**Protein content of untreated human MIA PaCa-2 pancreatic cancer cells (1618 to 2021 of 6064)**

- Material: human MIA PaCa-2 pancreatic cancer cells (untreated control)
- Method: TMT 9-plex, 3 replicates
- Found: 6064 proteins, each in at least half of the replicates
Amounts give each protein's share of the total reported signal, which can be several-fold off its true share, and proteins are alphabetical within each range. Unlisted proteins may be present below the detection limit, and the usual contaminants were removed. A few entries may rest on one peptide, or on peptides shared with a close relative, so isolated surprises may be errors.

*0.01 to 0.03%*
- AASDHPPT (L-aminoadipate-semialdehyde dehydrogenase-phosphopantetheinyl transferase)
- ABCB7 (Iron-sulfur clusters transporter ABCB7, mitochondrial)
- ABCC1 (Multidrug resistance-associated protein 1)
- ABCD3 (ATP-binding cassette sub-family D member 3)
- ACAD11 (Acyl-CoA dehydrogenase family member 11)
- ACBD3 (Golgi resident protein GCP60)
- ACBD5 (Acyl-CoA-binding domain-containing protein 5)
- ACSF2 (Medium-chain acyl-CoA ligase ACSF2, mitochondrial)
- ACSL1 (Long-chain-fatty-acid--CoA ligase 1)
- ACY1 (Aminoacylase-1)
- ADNP (Activity-dependent neuroprotector homeobox protein)
- AGO2 (Protein argonaute-2)
- AGPAT5 (1-acyl-sn-glycerol-3-phosphate acyltransferase epsilon)
- AKAP8L (A-kinase anchor protein 8-like)
- ALDH16A1 (Aldehyde dehydrogenase family 16 member A1)
- ALDH5A1 (Succinate-semialdehyde dehydrogenase, mitochondrial)
- ALDH6A1 (Methylmalonate-semialdehyde/malonate-semialdehyde dehydrogenase [acylating], mitochondrial)
- AMPD2 (AMP deaminase 2)
- ANAPC7 (Anaphase-promoting complex subunit 7)
- AP2S1 (AP-2 complex subunit sigma)
- ARF4 (ADP-ribosylation factor 4)
- ARF5 (ADP-ribosylation factor 5)
- ARF6 (ADP-ribosylation factor 6)
- ARFGAP2 (ADP-ribosylation factor GTPase-activating protein 2)
- ARHGAP12 (Rho GTPase-activating protein 12)
- ARHGAP5 (Rho GTPase-activating protein 5)
- ARHGEF1 (Rho guanine nucleotide exchange factor 1)
- ARL1 (ADP-ribosylation factor-like protein 1)
- ARMC6 (Armadillo repeat-containing protein 6)
- ARPC3 (Actin-related protein 2/3 complex subunit 3)
- ARPC5L (Actin-related protein 2/3 complex subunit 5-like protein)
- ATAD3B (ATPase family AAA domain-containing protein 3B)
- ATP2C1 (Calcium-transporting ATPase type 2C member 1)
- ATP6V0D1 (V-type proton ATPase subunit d 1)
- ATXN10 (Ataxin-10)
- BPHL (Serine hydrolase BPHL)
- BPTF (Nucleosome-remodeling factor subunit BPTF)
- BRAT1 (Integrator complex assembly factor BRAT1)
- BTAF1 (TATA-binding protein-associated factor 172)
- CAP2 (Adenylyl cyclase-associated protein 2)
- CAPZA2 (F-actin-capping protein subunit alpha-2)
- CBX1 (Chromobox protein homolog 1)
- CCDC50 (Coiled-coil domain-containing protein 50)
- CCDC9B (Coiled-coil domain-containing protein 9B)
- CD2BP2 (CD2 antigen cytoplasmic tail-binding protein 2)
- CD9 (CD9 antigen)
- CDC27 (Cell division cycle protein 27 homolog)
- CDC40 (Pre-mRNA-processing factor 17)
- CDC42BPB (Serine/threonine-protein kinase MRCK beta)
- CDK5RAP3 (CDK5 regulatory subunit-associated protein 3)
- CENPF (Centromere protein F)
- CFDP1 (Craniofacial development protein 1)
- CGAS (Cyclic GMP-AMP synthase)
- CHD1 (Chromodomain-helicase-DNA-binding protein 1)
- CHMP2B (Charged multivesicular body protein 2b)
- CHMP4A (Charged multivesicular body protein 4a)
- CHTOP (Chromatin target of PRMT1 protein)
- CLIC5 (Chloride intracellular channel protein 5)
- CMBL (Carboxymethylenebutenolidase homolog)
- CMSS1 (Protein CMSS1)
- COPS3 (COP9 signalosome complex subunit 3)
- COPS6 (COP9 signalosome complex subunit 6)
- COPZ1 (Coatomer subunit zeta-1)
- COQ9 (Ubiquinone biosynthesis protein COQ9, mitochondrial)
- COX5A (Cytochrome c oxidase subunit 5A, mitochondrial)
- CPOX (Oxygen-dependent coproporphyrinogen-III oxidase, mitochondrial)
- CROCC (Rootletin)
- CSRP1 (Cysteine and glycine-rich protein 1)
- CSTF2 (Cleavage stimulation factor subunit 2)
- CTSA (Lysosomal protective protein)
- CUTA (Protein CutA)
- CWC22 (Pre-mRNA-splicing factor CWC22 homolog)
- CYB5R1 (NADH-cytochrome b5 reductase 1)
- CYC1 (Cytochrome c1, heme protein, mitochondrial)
- CYRIB (CYFIP-related Rac1 interactor B)
- DAZAP1 (DAZ-associated protein 1)
- DBT (Lipoamide acyltransferase component of branched-chain alpha-keto acid dehydrogenase complex, mitochondrial)
- DCTPP1 (dCTP pyrophosphatase 1)
- DCXR (L-xylulose reductase)
- DDX28 (Probable ATP-dependent RNA helicase DDX28)
- DDX52 (Probable ATP-dependent RNA helicase DDX52)
- DECR1 (2,4-dienoyl-CoA reductase [(3E)-enoyl-CoA-producing], mitochondrial)
- DHODH (Dihydroorotate dehydrogenase (quinone), mitochondrial)
- DIDO1 (Death-inducer obliterator 1)
- DLG1 (Disks large homolog 1)
- DLGAP5 (Disks large-associated protein 5)
- DSTN (Destrin)
- DUS3L (tRNA-dihydrouridine(47) synthase [NAD(P)(+)]-like)
- DYNLL1 (Dynein light chain 1, cytoplasmic)
- EARS2 (Nondiscriminating glutamyl-tRNA synthetase EARS2, mitochondrial)
- ECI1 (Enoyl-CoA delta isomerase 1, mitochondrial)
- EED (Polycomb protein EED)
- EIF2B2 (Translation initiation factor eIF2B subunit beta)
- EIF2B3 (Translation initiation factor eIF2B subunit gamma)
- EIF4G3 (Eukaryotic translation initiation factor 4 gamma 3)
- EIF6 (Eukaryotic translation initiation factor 6)
- ENO2 (Gamma-enolase)
- EPHA4 (Ephrin type-A receptor 4)
- EPHX1 (Epoxide hydrolase 1)
- ERCC2 (General transcription and DNA repair factor IIH helicase subunit XPD)
- ERLIN2 (Erlin-2)
- ETHE1 (Persulfide dioxygenase ETHE1, mitochondrial)
- EXOC1 (Exocyst complex component 1)
- EXOC4 (Exocyst complex component 4)
- EXOC7 (Exocyst complex component 7)
- EXOSC3 (Exosome complex component RRP40)
- FAF1 (FAS-associated factor 1)
- FAM136A (Protein FAM136A)
- FAR1 (Fatty acyl-CoA reductase 1)
- FERMT1 (Fermitin family homolog 1)
- FKBP15 (FK506-binding protein 15)
- FNBP1 (Formin-binding protein 1)
- FOXK1 (Forkhead box protein K1)
- FRYL (Protein furry homolog-like)
- FSCN1 (Fascin)
- FTL (Ferritin light chain)
- FXR2 (RNA-binding protein FXR2)
- GAR1 (H/ACA ribonucleoprotein complex subunit 1)
- GBA1 (Lysosomal acid glucosylceramidase)
- GCDH (Glutaryl-CoA dehydrogenase, mitochondrial)
- GGCT (Gamma-glutamylcyclotransferase)
- GID8 (Glucose-induced degradation protein 8 homolog)
- GLB1 (Beta-galactosidase)
- GNAS (Guanine nucleotide-binding protein G(s) subunit alpha isoforms XLas)
- GOLGA2 (Golgin subfamily A member 2)
- GOLGA4 (Golgin subfamily A member 4)
- GOLIM4 (Golgi integral membrane protein 4)
- GOPC (Golgi-associated PDZ and coiled-coil motif-containing protein)
- GRIPAP1 (GRIP1-associated protein 1)
- GTPBP10 (GTP-binding protein 10)
- GTPBP6 (Putative GTP-binding protein 6)
- H1-10 (Histone H1.10)
- H1-2 (Histone H1.2)
- H2AC21 (Histone H2A type 2-B)
- H2AX (Histone H2AX)
- H3-4 (Histone H3.1t)
- H6PD (GDH/6PGL endoplasmic bifunctional protein)
- HDAC2 (Histone deacetylase 2)
- HEBP1 (Heme-binding protein 1)
- HEXA (Beta-hexosaminidase subunit alpha)
- HIBCH (3-hydroxyisobutyryl-CoA hydrolase, mitochondrial)
- HMBS (Porphobilinogen deaminase)
- HMGN1 (Non-histone chromosomal protein HMG-14)
- HYPK (Huntingtin-interacting protein K)
- IGBP1 (Immunoglobulin-binding protein 1)
- INTS1 (Integrator complex subunit 1)
- INTS13 (Integrator complex subunit 13)
- INTS3 (Integrator complex subunit 3)
- KIF2A (Kinesin-like protein KIF2A)
- KIFC1 (Kinesin-like protein KIFC1)
- KMT2A (Histone-lysine N-methyltransferase 2A)
- KPNA1 (Importin subunit alpha-5)
- KPNA3 (Importin subunit alpha-4)
- KPNA4 (Importin subunit alpha-3)
- KPNA6 (Importin subunit alpha-7)
- LARS2 (Leucine--tRNA ligase, mitochondrial)
- LEMD2 (LEM domain-containing protein 2)
- LIN7C (Protein lin-7 homolog C)
- LRPAP1 (Alpha-2-macroglobulin receptor-associated protein)
- LRWD1 (Leucine-rich repeat and WD repeat-containing protein 1)
- LSM14B (Protein LSM14 homolog B)
- M6PR (Cation-dependent mannose-6-phosphate receptor)
- MAIP1 (m-AAA protease-interacting protein 1, mitochondrial)
- MANF (Mesencephalic astrocyte-derived neurotrophic factor)
- MAP7D1 (MAP7 domain-containing protein 1)
- MAT2B (Methionine adenosyltransferase 2 subunit beta)
- MAVS (Mitochondrial antiviral-signaling protein)
- MCU (Calcium uniporter protein, mitochondrial)
- MED23 (Mediator of RNA polymerase II transcription subunit 23)
- MFF (Mitochondrial fission factor)
- MFN1 (Mitofusin-1)
- MGST1 (Microsomal glutathione S-transferase 1)
- MIF (Macrophage migration inhibitory factor)
- MMS19 (MMS19 nucleotide excision repair protein homolog)
- MMTAG2 (Multiple myeloma tumor-associated protein 2)
- MORC3 (MORC family CW-type zinc finger protein 3)
- MOV10 (Helicase MOV-10)
- MRPL1 (Large ribosomal subunit protein uL1m)
- MRPL19 (Large ribosomal subunit protein bL19m)
- MRPL45 (Large ribosomal subunit protein mL45)
- MRPL49 (Large ribosomal subunit protein mL49)
- MRPL50 (Large ribosomal subunit protein mL50)
- MRPS22 (Small ribosomal subunit protein mS22)
- MRPS25 (Small ribosomal subunit protein mS25)
- MRPS31 (Small ribosomal subunit protein mS31)
- MRPS35 (Small ribosomal subunit protein mS35)
- MRPS5 (Small ribosomal subunit protein uS5m)
- MRPS6 (Small ribosomal subunit protein bS6m)
- MTPAP (Poly(A) RNA polymerase, mitochondrial)
- NAA50 (N-alpha-acetyltransferase 50)
- NADK2 (NAD kinase 2, mitochondrial)
- NAE1 (NEDD8-activating enzyme E1 regulatory subunit)
- NCAPG2 (Condensin-2 complex subunit G2)
- NCBP3 (Nuclear cap-binding protein subunit 3)
- NCOR1 (Nuclear receptor corepressor 1)
- NDUFA5 (NADH dehydrogenase [ubiquinone] 1 alpha subcomplex subunit 5)
- NDUFAF4 (NADH dehydrogenase [ubiquinone] 1 alpha subcomplex assembly factor 4)
- NELFCD (Negative elongation factor C/D)
- NELFE (Negative elongation factor E)
- NLE1 (Notchless protein homolog 1)
- NMD3 (60S ribosomal export protein NMD3)
- NOB1 (RNA-binding protein NOB1)
- NOL10 (Nucleolar protein 10)
- NOL7 (U3 small nucleolar RNA-associated protein NOL7)
- NOL9 (Polynucleotide 5'-hydroxyl-kinase NOL9)
- NOM1 (Nucleolar MIF4G domain-containing protein 1)
- NPM1 (Nucleophosmin)
- NRBP1 (Nuclear receptor-binding protein)
- NT5C2 (Cytosolic purine 5'-nucleotidase)
- NT5C3A (Cytosolic 5'-nucleotidase 3A)
- NTMT1 (N-terminal Xaa-Pro-Lys N-methyltransferase 1)
- NUCKS1 (Nuclear ubiquitous casein and cyclin-dependent kinase substrate 1)
- NUDT5 (ADP-sugar pyrophosphatase)
- NUF2 (Kinetochore protein Nuf2)
- NUP35 (Nucleoporin NUP35)
- NUP50 (Nuclear pore complex protein Nup50)
- OCRL (Inositol polyphosphate 5-phosphatase OCRL)
- OGFOD1 (Prolyl 3-hydroxylase OGFOD1)
- ORC2 (Origin recognition complex subunit 2)
- ORC5 (Origin recognition complex subunit 5)
- PACSIN3 (Protein kinase C and casein kinase substrate in neurons protein 3)
- PALD1 (Paladin)
- PALM (Paralemmin-1)
- PARVA (Alpha-parvin)
- PCBP2 (Poly(rC)-binding protein 2)
- PCF11 (Pre-mRNA cleavage complex 2 protein Pcf11)
- PCID2 (PCI domain-containing protein 2)
- PDCD10 (Programmed cell death protein 10)
- PDCD6 (Programmed cell death protein 6)
- PDCL3 (Phosducin-like protein 3)
- PDE12 (2',5'-phosphodiesterase 12)
- PDHX (Pyruvate dehydrogenase protein X component, mitochondrial)
- PDXK (Pyridoxal kinase)
- PEX19 (Peroxisomal biogenesis factor 19)
- PGM1 (Phosphoglucomutase-1)
- PGM5 (Phosphoglucomutase-like protein 5)
- PGRMC1 (Membrane-associated progesterone receptor component 1)
- PHF3 (PHD finger protein 3)
- PHF5A (PHD finger-like domain-containing protein 5A)
- PHF6 (PHD finger protein 6)
- PIK3R4 (Phosphoinositide 3-kinase regulatory subunit 4)
- PKP3 (Plakophilin-3)
- PLGRKT (Plasminogen receptor (KT))
- PLRG1 (Pleiotropic regulator 1)
- PLXNB2 (Plexin-B2)
- POFUT1 (GDP-fucose protein O-fucosyltransferase 1)
- POGLUT3 (Protein O-glucosyltransferase 3)
- POGZ (Pogo transposable element with ZNF domain)
- POLD3 (DNA polymerase delta subunit 3)
- POLR1G (DNA-directed RNA polymerase I subunit RPA34)
- POLR2E (DNA-directed RNA polymerases I, II, and III subunit RPABC1)
- PPIG (Peptidyl-prolyl cis-trans isomerase G)
- PPIH (Peptidyl-prolyl cis-trans isomerase H)
- PPP1R10 (Serine/threonine-protein phosphatase 1 regulatory subunit 10)
- PPP1R18 (Phostensin)
- PPP2R1B (Serine/threonine-protein phosphatase 2A 65 kDa regulatory subunit A beta isoform)
- PPP4C (Serine/threonine-protein phosphatase 4 catalytic subunit)
- PPP5C (Serine/threonine-protein phosphatase 5)
- PQBP1 (Polyglutamine-binding protein 1)
- PRCC (Proline-rich protein PRCC)
- PRDX4 (Peroxiredoxin-4)
- PRIM1 (DNA primase small subunit)
- PRKAA1 (5'-AMP-activated protein kinase catalytic subunit alpha-1)
- PRKRA (Interferon-inducible double-stranded RNA-dependent protein kinase activator A)
- PRPF38B (Pre-mRNA-splicing factor 38B)
- PRPS1 (Ribose-phosphate pyrophosphokinase 1)
- PSMB2 (Proteasome subunit beta type-2)
- PSMD4 (26S proteasome non-ATPase regulatory subunit 4)
- PSMD9 (26S proteasome non-ATPase regulatory subunit 9)
- PSME3IP1 (PSME3-interacting protein)
- PSMG2 (Proteasome assembly chaperone 2)
- PTER (N-acetyltaurine hydrolase)
- PUS1 (Pseudouridylate synthase 1 homolog)
- PYCR2 (Pyrroline-5-carboxylate reductase 2)
- RAB21 (Ras-related protein Rab-21)
- RAB35 (Ras-related protein Rab-35)
- RAB5C (Ras-related protein Rab-5C)
- RAB8A (Ras-related protein Rab-8A)
- RABGAP1 (Rab GTPase-activating protein 1)
- RABGGTB (Geranylgeranyl transferase type-2 subunit beta)
- RABL6 (Rab-like protein 6)
- RACGAP1 (Rac GTPase-activating protein 1)
- RAP1GDS1 (Rap1 GTPase-GDP dissociation stimulator 1)
- RB1 (Retinoblastoma-associated protein)
- RBBP6 (E3 ubiquitin-protein ligase RBBP6)
- RBM15 (RNA-binding protein 15)
- RBM26 (RNA-binding protein 26)
- RBM27 (RNA-binding protein 27)
- RBM6 (RNA-binding protein 6)
- RCOR1 (REST corepressor 1)
- RETSAT (All-trans-retinol 13,14-reductase)
- RFC3 (Replication factor C subunit 3)
- RHEB (GTP-binding protein Rheb)
- RHOG (Rho-related GTP-binding protein RhoG)
- RIC8A (Chaperone Ric-8A)
- ROCK2 (Rho-associated protein kinase 2)
- RP2 (Protein XRP2)
- RPL38 (Large ribosomal subunit protein eL38)
- RPP30 (Ribonuclease P protein subunit p30)
- RPRD1B (Regulation of nuclear pre-mRNA domain-containing protein 1B)
- RRP15 (RRP15-like protein)
- RRP7A (Ribosomal RNA-processing protein 7 homolog A)
- RSF1 (Remodeling and spacing factor 1)
- RTCA (RNA 3'-terminal phosphate cyclase)
- RTN3 (Reticulon-3)
- SAMHD1 (Deoxynucleoside triphosphate triphosphohydrolase SAMHD1)
- SAP30BP (SAP30-binding protein)
- SAR1A (Small COPII coat GTPase SAR1A)
- SCAMP1 (Secretory carrier-associated membrane protein 1)
- SCCPDH (Saccharopine dehydrogenase-like oxidoreductase)
- SCYL2 (SCY1-like protein 2)
- SDHB (Succinate dehydrogenase [ubiquinone] iron-sulfur subunit, mitochondrial)
- SEC31A (Protein transport protein Sec31A)
- SEH1L (Nucleoporin SEH1)
- SETD3 (Actin-histidine N-methyltransferase)
- SGPL1 (Sphingosine-1-phosphate lyase 1)
- SH3GLB1 (Endophilin-B1)
- SH3KBP1 (SH3 domain-containing kinase-binding protein 1)
- SHCBP1 (SHC SH2 domain-binding protein 1)
- SLC25A12 (Electrogenic aspartate/glutamate antiporter SLC25A12, mitochondrial)
- SLC30A1 (Proton-coupled zinc antiporter SLC30A1)
- SLC7A1 (High affinity cationic amino acid transporter 1)
- SLC7A5 (Large neutral amino acids transporter small subunit 1)
- SMAP (Small acidic protein)
- SMARCA4 (SWI/SNF-related matrix-associated actin-dependent regulator of chromatin subfamily A member 4)
- SMARCC1 (SWI/SNF complex subunit SMARCC1)
- SMNDC1 (Survival of motor neuron-related-splicing factor 30)
- SNRPB2 (U2 small nuclear ribonucleoprotein B'')
- SNRPD3 (Small nuclear ribonucleoprotein Sm D3)
- SNRPG (Small nuclear ribonucleoprotein G)
- SNU13 (NHP2-like protein 1)
- SON (Protein SON)
- SPOUT1 (28S rRNA (uridine-N(3))-methyltransferase)
- SPTLC2 (Serine palmitoyltransferase 2)
- sp_UBE2C_HUMAN_
- SQOR (Sulfide:quinone oxidoreductase, mitochondrial)
- SQSTM1 (Sequestosome-1)
- SRM (Spermidine synthase)
- SRPK2 (SRSF protein kinase 2)
- SRSF4 (Serine/arginine-rich splicing factor 4)
- SSR4 (Translocon-associated protein subunit delta)
- STK26 (Serine/threonine-protein kinase 26)
- STT3B (Dolichyl-diphosphooligosaccharide--protein glycosyltransferase subunit STT3B)
- STUB1 (E3 ubiquitin-protein ligase CHIP)
- SUGP1 (SURP and G-patch domain-containing protein 1)
- SVIL (Supervillin)
- TACC1 (Transforming acidic coiled-coil-containing protein 1)
- TAF6 (Transcription initiation factor TFIID subunit 6)
- TAX1BP1 (Tax1-binding protein 1)
- TBC1D5 (TBC1 domain family member 5)
- TBCE (Tubulin-specific chaperone E)
- TBL1XR1 (F-box-like/WD repeat-containing protein TBL1XR1)
- TERF2IP (Telomeric repeat-binding factor 2-interacting protein 1)
- TFG (Protein TFG)
- THOC5 (THO complex subunit 5)
- THYN1 (Thymocyte nuclear protein 1)
- TIMM10 (Mitochondrial import inner membrane translocase subunit Tim10)
- TIMM23 (Mitochondrial import inner membrane translocase subunit Tim23)
- TIMM8A (Mitochondrial import inner membrane translocase subunit Tim8 A)
- TKFC (Triokinase/FMN cyclase)
- TM9SF3 (Transmembrane 9 superfamily member 3)
- TM9SF4 (Transmembrane 9 superfamily member 4)
- TMED2 (Transmembrane emp24 domain-containing protein 2)
- TMEM109 (Voltage-gated monoatomic cation channel TMEM109)
- TMEM33 (Transmembrane protein 33)
- TMEM43 (Transmembrane protein 43)
- TOMM22 (Mitochondrial import receptor subunit TOM22 homolog)
- TOR1A (Torsin-1A)
- TP53I3 (Quinone oxidoreductase PIG3)
- TRA2A (Transformer-2 protein homolog alpha)
- TRIP6 (Thyroid receptor-interacting protein 6)
- TRMT5 (tRNA (guanine(37)-N(1))-methyltransferase)
- TRUB1 (Pseudouridylate synthase TRUB1)
- TSFM (Elongation factor Ts, mitochondrial)
- TSNAX (Translin-associated protein X)
- TTC1 (Tetratricopeptide repeat protein 1)
- TWF1 (Twinfilin-1)
- TXLNG (Gamma-taxilin)
- TYMS (Thymidylate synthase)
- UBA5 (Ubiquitin-like modifier-activating enzyme 5)
- UBE2L3 (Ubiquitin-conjugating enzyme E2 L3)
- UBE2Z (Ubiquitin-conjugating enzyme E2 Z)
- UBQLN4 (Ubiquilin-4)
- UBXN7 (UBX domain-containing protein 7)
- UGDH (UDP-glucose 6-dehydrogenase)
- UNC45A (Protein unc-45 homolog A)
- UQCRB (Cytochrome b-c1 complex subunit 7)
- USP24 (Ubiquitin carboxyl-terminal hydrolase 24)
- UTP11 (Probable U3 small nucleolar RNA-associated protein 11)
- VPS45 (Vacuolar protein sorting-associated protein 45)
- WDR11 (WD repeat-containing protein 11)
- WDR26 (WD repeat-containing protein 26)
- WDR5 (WD repeat-containing protein 5)
- WDR70 (WD repeat-containing protein 70)
- WDR82 (WD repeat-containing protein 82)
- WTAP (Pre-mRNA-splicing regulator WTAP)
- XRCC4 (DNA repair protein XRCC4)
- YKT6 (Synaptobrevin homolog YKT6)
- YY1 (Transcriptional repressor protein YY1)
- ZC3H11A (Zinc finger CCCH domain-containing protein 11A)
- ZC3H13 (Zinc finger CCCH domain-containing protein 13)
- ZCCHC8 (Zinc finger CCHC domain-containing protein 8)
- ZNF207 (BUB3-interacting and GLEBS motif-containing protein ZNF207)
- ZRANB2 (Zinc finger Ran-binding domain-containing protein 2)